Title: vts1 (RNA-binding protein VTS1) in Neurospora crassa

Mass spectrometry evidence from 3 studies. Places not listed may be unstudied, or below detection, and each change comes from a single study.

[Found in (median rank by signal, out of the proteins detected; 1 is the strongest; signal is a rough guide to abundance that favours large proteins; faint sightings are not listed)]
* mycelium | #1900 of 3600 (1 study)
* cultured cells | #1800 of 3200 (2 studies, 1600 to 2100)
* conidia | #2200 of 3600 (1 study)